== EGM_12647 (gamma-glutamylcyclotransferase), Macaca fascicularis ==

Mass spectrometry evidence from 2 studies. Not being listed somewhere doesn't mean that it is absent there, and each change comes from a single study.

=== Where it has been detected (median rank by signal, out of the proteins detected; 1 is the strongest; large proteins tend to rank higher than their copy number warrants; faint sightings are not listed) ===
* spinal cord | #1600 of 5200 (1 study)
* cerebral cortex | #2000 of 5300 (1 study)
* liver | #2400 of 4300 (1 study)